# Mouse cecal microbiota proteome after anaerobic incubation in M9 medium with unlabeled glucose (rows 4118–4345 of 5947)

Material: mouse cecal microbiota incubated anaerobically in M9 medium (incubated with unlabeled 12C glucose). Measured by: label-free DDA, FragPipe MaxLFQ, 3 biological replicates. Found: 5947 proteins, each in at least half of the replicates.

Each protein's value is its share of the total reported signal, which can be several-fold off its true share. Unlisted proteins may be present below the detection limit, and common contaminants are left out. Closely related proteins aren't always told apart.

hypothetical protein (MGYG000384035_02186) | 34 ppm
Oligosaccharides import ATP-binding protein MsmX (MGYG000378967_00172) | 34 ppm
hypothetical protein (MGYG000323431_00462) | 34 ppm
Histidine--tRNA ligase (MGYG000323440_01933) | 34 ppm
ATP synthase subunit alpha (MGYG000325351_00124) | 34 ppm
Enolase (MGYG000323827_00471) | 34 ppm
Alpha-galactosidase AgaA (MGYG000333347_02024) | 34 ppm
hypothetical protein (MGYG000326116_01874) | 34 ppm
Pyruvate, phosphate dikinase (MGYG000403004_01822) | 34 ppm
Ribonuclease Y (MGYG000346396_01415) | 34 ppm
2-methylcitrate synthase (MGYG000325182_02944) | 34 ppm
hypothetical protein (MGYG000326294_00983) | 34 ppm
Fused isobutyryl-CoA mutase (MGYG000327170_01021) | 33 ppm
hypothetical protein (MGYG000330613_00276) | 33 ppm
Orotate phosphoribosyltransferase (MGYG000327204_00004) | 33 ppm
Linear gramicidin synthase subunit D (MGYG000333347_00447) | 33 ppm
hypothetical protein (MGYG000342985_02853) | 33 ppm
hypothetical protein (MGYG000349755_00451) | 33 ppm
hypothetical protein (MGYG000344303_00572) | 33 ppm
Heat shock protein HSP 90-alpha (Hsp90aa1) | 33 ppm
hypothetical protein (MGYG000333836_00285) | 33 ppm, seen in 2 of 3
dTDP-4-dehydrorhamnose reductase (MGYG000324376_01557) | 33 ppm
hypothetical protein (MGYG000370397_00442) | 33 ppm
hypothetical protein (MGYG000326238_01458) | 33 ppm
hypothetical protein (MGYG000327480_00969) | 33 ppm
Fructose-bisphosphate aldolase (MGYG000322439_00954) | 33 ppm
60 kDa chaperonin (MGYG000344690_01669) | 33 ppm
Uridine kinase (MGYG000433661_02172) | 33 ppm
NADP-specific glutamate dehydrogenase (MGYG000326950_01605) | 33 ppm
Single-stranded DNA-binding protein (MGYG000347395_01198) | 33 ppm
Formate acetyltransferase (MGYG000431326_00691) | 33 ppm
hypothetical protein (MGYG000322202_02275) | 33 ppm
3-dehydroquinate synthase (MGYG000343033_00517) | 33 ppm, seen in 2 of 3
hypothetical protein (MGYG000323236_00347) | 33 ppm
Nicotinate phosphoribosyltransferase pncB2 (MGYG000327779_00328) | 33 ppm
Phosphoserine aminotransferase (MGYG000323203_01364) | 33 ppm, seen in 2 of 3
(R)-2-hydroxyisocaproyl-CoA dehydratase beta subunit (MGYG000374091_00057) | 33 ppm
Aspartate/prephenate aminotransferase (MGYG000325351_01111) | 33 ppm
putative protein (MGYG000397836_02296) | 33 ppm
Formate-dependent phosphoribosylglycinamide formyltransferase (MGYG000340929_02079) | 33 ppm
Tryptophan synthase beta chain (MGYG000322279_02081) | 33 ppm
RNase adapter protein RapZ (MGYG000334182_00850) | 33 ppm
Aldehyde-alcohol dehydrogenase (MGYG000393813_01286) | 33 ppm
hypothetical protein (MGYG000353490_01001) | 33 ppm
Formate--tetrahydrofolate ligase (MGYG000325102_01845) | 33 ppm
Cytidylate kinase (MGYG000327412_01046) | 33 ppm, seen in 2 of 3
L-fucose isomerase (MGYG000326977_01060) | 33 ppm
hypothetical protein (MGYG000324226_01488) | 33 ppm
hypothetical protein (MGYG000321803_00985) | 33 ppm
Elongation factor G (MGYG000322152_00616) | 33 ppm
Acetate kinase (MGYG000325340_00601) | 33 ppm, seen in 2 of 3
Pyruvate:ferredoxin oxidoreductase (MGYG000324365_00290) | 33 ppm
ATP-dependent Clp protease ATP-binding subunit ClpC (MGYG000325358_00267) | 33 ppm, seen in 2 of 3
30S ribosomal protein S3 (MGYG000342031_02529) | 33 ppm
2-hydroxy-3-oxopropionate reductase (MGYG000321926_01360) | 33 ppm
Phosphate acetyltransferase (MGYG000330807_02279) | 33 ppm
UDP-N-acetylmuramate--L-alanine ligase (MGYG000350310_01183) | 33 ppm
hypothetical protein (MGYG000393845_00799) | 33 ppm
hypothetical protein (MGYG000322942_00827) | 33 ppm
Proline--tRNA ligase (MGYG000325346_01662) | 32 ppm, seen in 2 of 3
Phosphoserine aminotransferase (MGYG000391406_01367) | 32 ppm, seen in 2 of 3
Membrane protein insertase YidC (MGYG000350222_00447) | 32 ppm
hypothetical protein (MGYG000354710_00703) | 32 ppm
3-hydroxybutyryl-CoA dehydrogenase (MGYG000326760_03020) | 32 ppm
hypothetical protein (MGYG000324175_01230) | 32 ppm
Glutamine--tRNA ligase (MGYG000360496_01663) | 32 ppm, seen in 2 of 3
Butyryl-CoA:acetate CoA-transferase (MGYG000330807_00064) | 32 ppm
DegV domain-containing protein (MGYG000332227_00942) | 32 ppm
Twitching mobility protein (MGYG000321796_01456) | 32 ppm
Apulose-4-phosphate transketolase subunit A (MGYG000327422_00170) | 32 ppm
Outer membrane protein 40 (MGYG000428212_00859) | 32 ppm
Glyceraldehyde-3-phosphate dehydrogenase A (MGYG000323207_00923) | 32 ppm
hypothetical protein (MGYG000411568_05287) | 32 ppm
hypothetical protein (MGYG000393081_00507) | 32 ppm
Cytosol non-specific dipeptidase (MGYG000369150_00039) | 32 ppm
Caffeyl-CoA reductase-Etf complex subunit CarE (MGYG000330764_00484) | 32 ppm
hypothetical protein (MGYG000349285_02243) | 32 ppm
Lysine--tRNA ligase, heat inducible (MGYG000340800_02178) | 32 ppm
Enoyl-[acyl-carrier-protein] reductase (MGYG000322140_00242) | 32 ppm
Isoleucine--tRNA ligase (MGYG000374319_01892) | 32 ppm
Glycogen phosphorylase (MGYG000331443_00510) | 32 ppm
hypothetical protein (MGYG000325893_02868) | 32 ppm
Pyruvate, phosphate dikinase (MGYG000345062_02472) | 32 ppm
Phosphate acetyltransferase (MGYG000323747_02906) | 32 ppm
L-arabinose isomerase (MGYG000335085_00330) | 32 ppm
D-galactose-binding periplasmic protein (MGYG000332612_00736) | 32 ppm
30S ribosomal protein S8 (MGYG000352810_01377) | 32 ppm
putative GTPase (MGYG000338769_00595) | 32 ppm
Oxalyl-CoA decarboxylase (MGYG000351416_01146) | 32 ppm
V-type sodium ATPase subunit C (MGYG000323871_01604) | 32 ppm
Tubulin alpha-1B chain (Tuba1b) | 32 ppm
N-succinylornithine carbamoyltransferase (MGYG000333841_00535) | 32 ppm
2-dehydro-3-deoxy-D-gluconate 5-dehydrogenase (MGYG000336148_00498) | 32 ppm
ATP-dependent dethiobiotin synthetase BioD (MGYG000331866_00868) | 32 ppm
Adenylosuccinate synthetase (MGYG000331443_01643) | 32 ppm
NAD(P)-specific glutamate dehydrogenase (MGYG000324451_00246) | 32 ppm
DNA-directed RNA polymerase subunit alpha (MGYG000322105_02861) | 32 ppm, seen in 2 of 3
hypothetical protein (MGYG000349317_00057) | 32 ppm
50S ribosomal protein L10 (MGYG000410430_00526) | 32 ppm
hypothetical protein (MGYG000331866_00072) | 32 ppm
Propionyl-CoA carboxylase beta chain (MGYG000359497_01563) | 32 ppm
O-acetyl-L-homoserine sulfhydrylase (MGYG000388799_00409) | 32 ppm, seen in 2 of 3
Glycogen biosynthesis protein GlgD (MGYG000324769_02747) | 32 ppm
Cytosol non-specific dipeptidase (MGYG000336404_00813) | 32 ppm
hypothetical protein (MGYG000344541_00422) | 32 ppm
putative M18 family aminopeptidase 2 (MGYG000348242_03122) | 32 ppm
Phosphate acetyltransferase (MGYG000322193_02340) | 32 ppm
Arabinose import ATP-binding protein AraG (MGYG000354815_00565) | 32 ppm
hypothetical protein (MGYG000325934_02196) | 32 ppm
UvrABC system protein A (MGYG000383500_03229) | 32 ppm
Pyruvate kinase (MGYG000324066_01037) | 32 ppm
hypothetical protein (MGYG000361654_01289) | 32 ppm
hypothetical protein (MGYG000349595_01318) | 32 ppm
hypothetical protein (MGYG000352529_01028) | 32 ppm
Acryloyl-CoA reductase electron transfer subunit gamma (MGYG000404293_00506) | 32 ppm
ATP synthase epsilon chain (MGYG000324259_00389) | 32 ppm
hypothetical protein (MGYG000337610_01118) | 32 ppm
Glyceraldehyde-3-phosphate dehydrogenase A (MGYG000394829_01092) | 32 ppm
hypothetical protein (MGYG000423306_02618) | 32 ppm
Phosphoenolpyruvate carboxykinase (ATP) (MGYG000411841_00297) | 32 ppm
Metalloprotease LoiP (MGYG000337415_02165) | 32 ppm
Phosphoglucomutase (MGYG000337464_01113) | 32 ppm
GMP synthase [glutamine-hydrolyzing] (MGYG000325847_00299) | 32 ppm
hypothetical protein (MGYG000330875_02316) | 32 ppm
Elongation factor Tu (MGYG000351444_00088) | 32 ppm
hypothetical protein (MGYG000331201_02808) | 32 ppm
hypothetical protein (MGYG000321781_01266) | 32 ppm
TonB-dependent receptor P3 (MGYG000407421_00989) | 32 ppm
60 kDa chaperonin 2 (MGYG000345674_00436) | 31 ppm
60 kDa chaperonin (MGYG000324810_00461) | 31 ppm
D-threonate 4-phosphate dehydrogenase (MGYG000358934_02224) | 31 ppm
Acetylornithine deacetylase (MGYG000358934_02580) | 31 ppm
hypothetical protein (MGYG000366653_02113) | 31 ppm
Ribose-phosphate pyrophosphokinase (MGYG000325351_02619) | 31 ppm
hypothetical protein (MGYG000392995_00271) | 31 ppm
Methyl-accepting chemotaxis protein III (MGYG000345821_01879) | 31 ppm
hypothetical protein (MGYG000337508_01235) | 31 ppm
Phosphoglycerate kinase (MGYG000375741_01810) | 31 ppm
DNA-directed RNA polymerase subunit beta' (MGYG000416354_01898) | 31 ppm
putative protein (MGYG000365010_02085) | 31 ppm
Pyruvate, phosphate dikinase (MGYG000402773_01741) | 31 ppm
Aspartate--tRNA ligase (MGYG000321887_01154) | 31 ppm
hypothetical protein (MGYG000346396_01001) | 31 ppm
tRNA modification GTPase MnmE (MGYG000335836_00182) | 31 ppm
50S ribosomal protein L13 (MGYG000321992_02567) | 31 ppm
Triosephosphate isomerase (MGYG000347900_01134) | 31 ppm
Extracellular exo-alpha-L-arabinofuranosidase (MGYG000354973_01889) | 31 ppm
hypothetical protein (MGYG000335030_02252) | 31 ppm
hypothetical protein (MGYG000342545_01486) | 31 ppm
Uronate isomerase (MGYG000387153_01010) | 31 ppm
Apulose-4-phosphate transketolase subunit B (MGYG000333380_00008) | 31 ppm
Ketol-acid reductoisomerase (NADP(+)) (MGYG000321812_01252) | 31 ppm
Formate--tetrahydrofolate ligase (MGYG000324289_02084) | 31 ppm
Pyruvate:ferredoxin oxidoreductase (MGYG000332119_02588) | 31 ppm
hypothetical protein (MGYG000428143_03691) | 31 ppm, seen in 2 of 3
Cysteine desulfurase IscS (MGYG000321882_04529) | 31 ppm
DNA-directed RNA polymerase subunit alpha (MGYG000365903_01402) | 31 ppm
hypothetical protein (MGYG000333347_01581) | 31 ppm
50S ribosomal protein L20 (MGYG000368565_01419) | 31 ppm
dTDP-4-dehydrorhamnose 3,5-epimerase (MGYG000342985_01530) | 31 ppm
Glycogen biosynthesis protein GlgD (MGYG000406636_02429) | 31 ppm
Amidophosphoribosyltransferase (MGYG000321703_02659) | 31 ppm
Urocanate reductase (MGYG000322653_02013) | 31 ppm
hypothetical protein (MGYG000323004_01958) | 31 ppm
Fructose import ATP-binding protein FruK (MGYG000330253_01197) | 31 ppm
Propionyl-CoA carboxylase beta chain (MGYG000427079_00542) | 31 ppm
50S ribosomal protein L19 (MGYG000324878_01095) | 31 ppm
Acetylglutamate kinase (MGYG000324885_03094) | 31 ppm
NADP-reducing hydrogenase subunit HndC (MGYG000328907_01715) | 31 ppm
50S ribosomal protein L11 (MGYG000325714_00031) | 31 ppm
Glyceraldehyde-3-phosphate dehydrogenase (MGYG000410808_01053) | 31 ppm
Acyl-[acyl-carrier-protein]--UDP-N-acetylglucosamine O-acyltransferase (MGYG000380226_01511) | 31 ppm
HTH-type transcriptional repressor PurR (MGYG000336953_01389) | 31 ppm
Short-chain-enoyl-CoA hydratase (MGYG000324365_01060) | 31 ppm
Oligosaccharides import ATP-binding protein MsmX (MGYG000350597_01310) | 31 ppm
Glucose-1-phosphate adenylyltransferase (MGYG000410611_02765) | 31 ppm
30S ribosomal protein S10 (MGYG000322099_02173) | 31 ppm
Prolyl endopeptidase (MGYG000325338_00713) | 31 ppm
Tryptophan--tRNA ligase 2 (MGYG000331201_01808) | 31 ppm
hypothetical protein (MGYG000321992_02502) | 31 ppm
hypothetical protein (MGYG000425349_00112) | 30 ppm
DNA-directed RNA polymerase subunit beta (MGYG000323389_00775) | 30 ppm
Alanine--tRNA ligase (MGYG000335622_00521) | 30 ppm
Reverse rubrerythrin-2 (MGYG000324883_00391) | 30 ppm
Chemotaxis protein CheW (MGYG000327219_01434) | 30 ppm
hypothetical protein (MGYG000324422_00983) | 30 ppm
Anthranilate phosphoribosyltransferase (MGYG000379898_01885) | 30 ppm
hypothetical protein (MGYG000434146_00660) | 30 ppm
Elongation factor Tu (MGYG000321827_02790) | 30 ppm, seen in 2 of 3
Trk system potassium uptake protein TrkA (MGYG000349595_00316) | 30 ppm
hypothetical protein (MGYG000337701_00273) | 30 ppm
hypothetical protein (MGYG000324666_02844) | 30 ppm
Propionyl-CoA carboxylase beta chain (MGYG000392788_02775) | 30 ppm
D-proline reductase proprotein PrdA (MGYG000335156_02138) | 30 ppm
hypothetical protein (MGYG000324184_02202) | 30 ppm
hypothetical protein (MGYG000427431_00247) | 30 ppm
Pyrophosphate--fructose 6-phosphate 1-phosphotransferase (MGYG000324643_00185) | 30 ppm
Tryptophanase 1 (MGYG000335947_00660) | 30 ppm
Cysteine synthase (MGYG000321779_03043) | 30 ppm
hypothetical protein (MGYG000375813_02476) | 30 ppm
Nitric oxide reductase (MGYG000323744_03745) | 30 ppm
Carbon monoxide dehydrogenase/acetyl-CoA synthase subunit alpha (MGYG000327246_00448) | 30 ppm, seen in 2 of 3
hypothetical protein (MGYG000328307_00814) | 30 ppm
hypothetical protein (MGYG000329996_01462) | 30 ppm
Argininosuccinate lyase (MGYG000347531_01998) | 30 ppm
Aryl-phospho-beta-D-glucosidase BglC (MGYG000377990_00421) | 30 ppm
Glyceraldehyde-3-phosphate dehydrogenase (MGYG000322490_02338) | 30 ppm
O-acetylserine sulfhydrylase (MGYG000347151_02371) | 30 ppm
Methionine--tRNA ligase (MGYG000328609_01654) | 30 ppm
L-arabinose isomerase (MGYG000321997_02175) | 30 ppm
Glycogen phosphorylase (MGYG000342278_01514) | 30 ppm
hypothetical protein (MGYG000350483_01015) | 30 ppm
HTH-type transcriptional repressor PurR (MGYG000369209_00272) | 30 ppm
putative enoyl-CoA hydratase echA12 (MGYG000410609_00037) | 30 ppm
Enolase (MGYG000336409_02561) | 30 ppm
GMP synthase [glutamine-hydrolyzing] (MGYG000342644_02214) | 30 ppm
dTDP-glucose 4,6-dehydratase 2 (MGYG000359493_00764) | 30 ppm
Chorismate synthase (MGYG000391923_01759) | 30 ppm, seen in 2 of 3
hypothetical protein (MGYG000325905_02809) | 30 ppm, seen in 2 of 3
Outer membrane protein 40 (MGYG000324076_00928) | 30 ppm
30S ribosomal protein S7 (MGYG000324118_00033) | 30 ppm
Glycine--tRNA ligase (MGYG000322968_00692) | 30 ppm
hypothetical protein (MGYG000329698_02537) | 30 ppm
Elongation factor Tu (MGYG000325510_00070) | 30 ppm
hypothetical protein (MGYG000344039_01503) | 30 ppm
Hydroxyacylglutathione hydrolase GloC (MGYG000407982_01716) | 30 ppm
putative protein (MGYG000407349_00688) | 30 ppm, seen in 2 of 3
50S ribosomal protein L10 (MGYG000424701_00822) | 30 ppm